NCU09469 EF hand domain-containing protein in Neurospora crassa

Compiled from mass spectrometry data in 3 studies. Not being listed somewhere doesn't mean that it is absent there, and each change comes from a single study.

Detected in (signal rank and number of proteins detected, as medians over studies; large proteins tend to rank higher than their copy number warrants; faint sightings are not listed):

- cultured cells  #910 of 3200 (2 studies, 860 to 960)
- conidia  #1300 of 3600 (1 study)
- mycelium  #2500 of 3600 (1 study)